**H3-3A, Histone H3.3 in Homo sapiens (entries 1 to 217 of 651)**

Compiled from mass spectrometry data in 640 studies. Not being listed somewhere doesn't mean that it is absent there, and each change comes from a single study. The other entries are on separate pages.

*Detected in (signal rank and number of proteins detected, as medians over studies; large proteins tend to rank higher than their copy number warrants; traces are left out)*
  Merkel cell carcinoma xenograft tumor (Homo sapiens with Mus musculus)  rank 1 of 11000 (1 study)
  KCNR cells  rank 4 of 8700 (1 study)
  mobilized peripheral blood CD34+ cells  rank 4 of 8300 (1 study)
  leukemic stem/progenitor cells  rank 5 of 7800 (1 study)
  microglia  rank 5 of 7200 (1 study)
  Huh7 cells (Homo sapiens with MERS coronavirus)  rank 5 of 6900 (1 study)
  LPS141 cells  rank 5 of 6600 (1 study)
  intermediate monocytes  rank 4 of 4100 (1 study)
  bone marrow plasma cells  rank 4 of 3900 (1 study)
  LS174T cells  rank 5 of 6000 (1 study)
  hematopoietic stem cells  rank 4 of 3500 (1 study)
  AML cells  rank 5 of 5400 (2 studies, 3 to 7)
  CD4+ CAR-T cells  rank 5 of 5100 (1 study)
  diffuse intrinsic pontine glioma cells  rank 4 of 2600 (1 study)
  LGG275 astrocytoma cells  rank 6 of 5300 (1 study)
  SK-MEL-2 cells  rank 7 of 6600 (1 study)
  KYSE-270 cells  rank 8 of 8300 (1 study)
  MAST109 cells  rank 9 of 8700 (1 study)
  transplanted colon organoids  rank 7 of 4700 (1 study)
  umbilical cord blood  rank 5 of 2200 (1 study)
  colon organoids  rank 10 of 7500 (1 study)
  COR-L24 cells  rank 11 of 8500 (1 study)
  vertebra bone marrow  rank 9 of 5400 (1 study)
  MelJuSo cells  rank 10 of 6700 (1 study)
  SU.86.86 cells  rank 11 of 7900 (1 study)
  regulatory T cells  rank 7 of 3100 (1 study)
  LN-18 cells  rank 6 of 2300 (1 study)
  conventional CD4+ T cells  rank 7 of 3000 (1 study)
  cerebellar white matter  rank 4 of 890 (1 study)
  induced regulatory T cells  rank 8 of 3500 (1 study)
  striatum  rank 4 of 840 (1 study)
  cerebellar cortex  rank 4 of 790 (1 study)
  CD3+ T cells  rank 8 of 3100 (1 study)
  dorsal subventricular zone  rank 4 of 770 (1 study)
  lateral ganglionic eminence  rank 4 of 770 (1 study)
  medial ganglionic eminence  rank 4 of 760 (1 study)
  NCI-H2030 cells  rank 12 of 5600 (2 studies, 7 to 16)
  liver sinusoidal endothelial cells  rank 13 of 6800 (1 study)
  frontal lobe  rank 9 of 3000 (1 study)
  SK-N-SH cells (Homo sapiens with Japanese encephalitis virus)  rank 10 of 3200 (1 study)
  TT cells  rank 16 of 8100 (1 study)
  thoracic aorta  rank 15 of 6800 (1 study)
  articular chondrocytes  rank 5 of 730 (1 study)
  SK-N-SH cells  rank 11 of 3300 (1 study)
  prostate cancer cells  rank 18 of 8400 (2 studies, 16 to 19)
  high-grade glioma  rank 13 of 4600 (1 study)
  HEL cells  rank 15 of 5500 (1 study)
  3D bone model  rank 12 of 3300 (1 study)
  subplate  rank 6 of 830 (1 study)
  SEM cells  rank 19 of 8100 (1 study)
  SK-N-SH cells (Homo sapiens with West Nile virus)  rank 12 of 3200 (1 study)
  activated CD4+ T cells  rank 13 of 3400 (1 study)
  melanoma  rank 19 of 7300 (3 studies, 8 to 820)
  nasal epithelium ALI culture (Homo sapiens with Severe acute respiratory syndrome coronavirus 2)  rank 15 of 4300 (1 study)
  thyroid gland  rank 9 of 1400 (1 study)
  nasal epithelium ALI culture  rank 16 of 4300 (1 study)
  spinal cord  rank 7 of 820 (1 study)
  pelvis bone marrow  rank 21 of 5500 (1 study)
  colon goblet cells  rank 24 of 6800 (1 study)
  pelvis  rank 22 of 5400 (1 study)
  bile duct  rank 9 of 880 (1 study)
  epidermal keratinocytes  rank 18 of 3400 (2 studies, 9 to 27)
  Huh7 cells (Homo sapiens with SARS coronavirus)  rank 25 of 6500 (1 study)
  skull  rank 23 of 5100 (1 study)
  Mast97 cells  rank 31 of 8700 (1 study)
  imBMEP-A cells  rank 20 of 3500 (1 study)
  intrahepatic cholangiocarcinoma cell lines  rank 19 of 2700 (1 study)
  visceral adipose tissue  rank 18 of 2300 (1 study)
  iPSC-derived dopaminergic neurons  rank 36 of 8800 (1 study)
  jejunum  rank 5 of 160 (1 study)
  CD8+ CAR-T cells  rank 35 of 6400 (1 study)
  AML blasts  rank 33 of 5000 (1 study)
  stratum corneum  rank 28 of 3500 (1 study)
  BEAS-2B cells  rank 15 of 970 (1 study)
  hepatic stellate cells  rank 39 of 6400 (1 study)
  vertebra  rank 37 of 5700 (1 study)
  CD8+ T cell clones  rank 29 of 2800 (1 study)
  skull bone marrow  rank 36 of 4300 (1 study)
  chronic lymphocytic leukemia cells  rank 31 of 3000 (1 study)
  thyroid  rank 25 of 1900 (3 studies, 14 to 27)
  Hs 578T cells  rank 44 of 5800 (1 study)
  T-REx-293 cells  rank 42 of 5200 (1 study)
  VL-17A cells  rank 51 of 6100 (1 study)
  hepatocytes  rank 46 of 4100 (5 studies, 5 to 91)
  adrenal medulla  rank 36 of 2400 (1 study)
  meningioma  rank 34 of 2100 (1 study)
  lymph node  rank 34 of 2000 (1 study)
  iPSC-derived neural stem cells (Homo sapiens with Dengue virus)  rank 32 of 1500 (1 study)
  pancreatic stroma  rank 38 of 2000 (1 study)
  temporal cortex  rank 64 of 5300 (1 study)
  iPSC-derived neural stem cells (Homo sapiens with Zika virus)  rank 34 of 1500 (1 study)
  exocrine pancreas parenchyma  rank 44 of 2500 (1 study)
  peripheral blood leukemia cells  rank 66 of 5600 (2 studies, 52 to 81)
  meninges  rank 48 of 2400 (1 study)
  sperm  rank 50 of 2600 (3 studies, 14 to 2700)
  CD4+ T cells  rank 46 of 1900 (3 studies, 1 to 2500)
  EGI-1 cells  rank 85 of 5800 (1 study)
  bone marrow mesenchymal stem cells  rank 71 of 4000 (1 study)
  paraganglioma  rank 67 of 3500 (1 study)
  middle temporal gyrus  rank 66 of 3200 (1 study)
  kidney cortex  rank 93 of 6200 (1 study)
  peripheral blood AML blasts  rank 89 of 5500 (1 study)
  Ishikawa cells  rank 100 of 6800 (1 study)
  pancreatic islets  rank 85 of 4700 (3 studies, 3 to 180)
  appendix  rank 56 of 2000 (1 study)
  sensorimotor cortex  rank 72 of 3200 (1 study)
  iPSC-derived cardiomyocytes  rank 100 of 6200 (3 studies, 44 to 360)
  ileum  rank 77 of 3500 (1 study)
  ovary  rank 80 of 3600 (2 studies, 48 to 110)
  cerebellum  rank 78 of 3300 (3 studies, 49 to 290)
  iPSC-derived neural stem cells  rank 53 of 1500 (1 study)
  CD34+ bone marrow cells  rank 88 of 4100 (1 study)
  nasal mucosa  rank 87 of 4000 (1 study)
  RMG-1 cells  rank 70 of 2500 (1 study)
  breast tumor  rank 87 of 3200 (3 studies, 48 to 92)
  LUHMES cells  rank 110 of 4700 (2 studies, 100 to 110)
  lens capsule  rank 40 of 680 (2 studies)
  lung  rank 78 of 2600 (6 studies, 4 to 2400)
  WM239A cells  rank 130 of 7200 (1 study)
  cortical organoids  rank 91 of 3400 (3 studies, 16 to 240)
  K562 cells  rank 130 of 6100 (12 studies, middle half 5 to 1500)
  A431/CCKBR cells  rank 99 of 3500 (1 study)
  adrenal gland  rank 120 of 4900 (2 studies, 97 to 140)
  myocardium  rank 90 of 2800 (1 study)
  oral squamous cell carcinoma  rank 120 of 4600 (1 study)
  interventricular septum  rank 130 of 5400 (1 study)
  dermal microvascular endothelial cells  rank 150 of 6700 (2 studies, 96 to 200)
  cortical neurons  rank 85 of 2200 (1 study)
  sural nerve  rank 57 of 920 (1 study)
  tonsil  rank 110 of 3600 (2 studies, 29 to 200)
  cerebral cortex  rank 140 of 5600 (3 studies, 4 to 260)
  skeletal muscle myotubes  rank 120 of 3600 (1 study)
  dermal fibroblasts  rank 150 of 5300 (4 studies, 9 to 1700)
  pancreatic cancer cells  rank 130 of 4000 (1 study)
  gingiva  rank 78 of 1400 (1 study)
  head and neck squamous cell carcinoma tumor  rank 200 of 9200 (1 study)
  22Rv1 cells  rank 170 of 6300 (4 studies, 6 to 4200)
  intestinal epithelial cell monolayers  rank 160 of 5500 (1 study)
  hepatocyte spheroids  rank 130 of 3400 (2 studies, 91 to 160)
  leukocytes  rank 65 of 880 (1 study)
  induced neurons  rank 180 of 7000 (2 studies, 120 to 250)
  SH-SY5Y cells  rank 190 of 7300 (8 studies, middle half 13 to 2300)
  CFPAC-1 cells  rank 110 of 2100 (1 study)
  MO3.13 cells  rank 87 of 1300 (2 studies, 25 to 150)
  vertebral bone  rank 46 of 360 (1 study)
  MCF7 cells  rank 180 of 5100 (12 studies, middle half 46 to 520)
  BT-549 cells  rank 180 of 5200 (2 studies, 6 to 360)
  KMS-34 cells  rank 180 of 4700 (1 study)
  AsPC-1 cells  rank 170 of 4000 (1 study)
  articular cartilage  rank 68 of 630 (3 studies, 46 to 160)
  HPAC cells  rank 120 of 2000 (1 study)
  Capan-2 cells  rank 130 of 2200 (1 study)
  myotubes  rank 190 of 4800 (1 study)
  tubulointerstitium  rank 100 of 1300 (1 study)
  SUM159PT cells  rank 230 of 6400 (2 studies, 66 to 390)
  KM12 cells  rank 220 of 5500 (2 studies, 31 to 410)
  HEK293 cells  rank 240 of 6400 (21 studies, middle half 46 to 570)
  HCT116 cells  rank 230 of 5700 (11 studies, middle half 120 to 2700)
  Hs 766T cells  rank 150 of 2100 (1 study)
  H441 cells  rank 280 of 7600 (3 studies, 170 to 1300)
  SK-HEP-1 cells  rank 200 of 3600 (1 study)
  A549-ACE2 cells (Homo sapiens with Severe acute respiratory syndrome-related coronavirus)  rank 260 of 5700 (1 study)
  HSC-6 cells  rank 200 of 3200 (1 study)
  HUVEC-CS cells  rank 280 of 5900 (1 study)
  HL-60 cells  rank 250 of 4800 (2 studies, 4 to 490)
  mesenchymal stem cells  rank 260 of 5100 (2 studies, 120 to 400)
  neural progenitor cells  rank 170 of 2200 (3 studies, 9 to 1000)
  enteroids  rank 300 of 6300 (1 study)
  MDA-MB-231 cells  rank 280 of 4900 (15 studies, middle half 53 to 2100)
  thymus  rank 230 of 3100 (1 study)
  left ventricle  rank 290 of 5000 (3 studies, 220 to 2000)
  SUIT-2 cells  rank 190 of 2100 (1 study)
  A549-ACE2 cells (Homo sapiens with Severe acute respiratory syndrome coronavirus 2)  rank 310 of 5400 (2 studies, 220 to 390)
  mammary gland  rank 130 of 950 (1 study)
  A549-ACE2 cells  rank 310 of 5400 (2 studies, 230 to 380)
  buccal epithelial cells  rank 89 of 440 (1 study)
  hair shaft  rank 71 of 280 (2 studies, 64 to 78)
  HCCLM3 cells  rank 330 of 5800 (1 study)
  seminal vesicle  rank 180 of 1800 (1 study)
  endometrium  rank 280 of 4000 (1 study)
  left atrium  rank 320 of 5300 (1 study)
  skin  rank 260 of 3600 (6 studies, 11 to 1500)
  MM.1S cells  rank 340 of 5600 (4 studies, 110 to 1000)
  EBC-1 cells  rank 380 of 7100 (1 study)
  RPMI 8226 cells  rank 320 of 4900 (1 study)
  bronchoalveolar lavage fluid  rank 270 of 3200 (2 studies, 67 to 470)
  medulla oblongata  rank 260 of 2900 (1 study)
  SK-N-BE(2) cells  rank 370 of 5600 (1 study)
  HaCaT cells  rank 230 of 2100 (5 studies, 8 to 4900)
  kidney  rank 210 of 1800 (4 studies, 39 to 950)
  liver spheroids  rank 310 of 3700 (2 studies, 160 to 460)
  ML-2 cells  rank 380 of 5800 (1 study)
  OCI-AML3 cells  rank 360 of 5100 (2 studies, 7 to 720)
  lung fibroblasts on scaffold  rank 100 of 390 (1 study)
  HepG2 cells  rank 440 of 6700 (7 studies, 5 to 6700)
  prostate  rank 270 of 2500 (3 studies, 49 to 1200)
  inner annulus fibrosus  rank 170 of 970 (1 study)
  ME-1 cells  rank 420 of 5800 (1 study)
  parietal cortex  rank 330 of 3700 (1 study)
  PANC-1 and stellate cell co-culture  rank 250 of 2000 (1 study)
  subcutaneous adipose tissue  rank 250 of 1900 (2 studies, 24 to 480)
  lens  rank 180 of 980 (1 study)
  heart  rank 370 of 4200 (3 studies, 67 to 860)
  THP-1 cells  rank 430 of 5400 (10 studies, middle half 35 to 740)
  DAOY cells  rank 460 of 5900 (2 studies, 420 to 500)
  breast  rank 370 of 3600 (4 studies, 34 to 1000)
  white matter  rank 390 of 4100 (2 studies, 100 to 680)
  RS4;11 cells  rank 470 of 5800 (1 study)
  glioblastoma stem cells  rank 300 of 2500 (1 study)
  NP/inner annulus fibrosus  rank 190 of 990 (1 study)
  induced pluripotent stem cells  rank 530 of 7500 (6 studies, 270 to 4000)
  heart left ventricle  rank 460 of 5500 (3 studies, 380 to 5500)
  tooth dentine  rank 67 of 120 (1 study)
  MRC-5 cells (Homo sapiens with Simian adenovirus Y25 with Severe acute respiratory syndrome coronavirus 2)  rank 480 of 5900 (1 study)
  MRC-5 cells  rank 480 of 5900 (1 study)
  prefrontal cortex  rank 440 of 5000 (2 studies, 360 to 520)
  articular cartilage superficial zone  rank 69 of 120 (1 study)